Low temperature and salt responsive protein-like (Os06g0184800) in Oryza sativa

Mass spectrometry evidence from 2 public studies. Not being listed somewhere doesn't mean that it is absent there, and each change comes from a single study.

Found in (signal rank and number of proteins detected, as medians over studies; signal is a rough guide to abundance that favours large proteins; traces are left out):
leaf	rank 2800 of 7700 (2 studies, 1900 to 3800)
seed	rank 2800 of 6000 (1 study)

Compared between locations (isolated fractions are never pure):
Oryza sativa; seed vs leaf: 1.9x lower (n=3)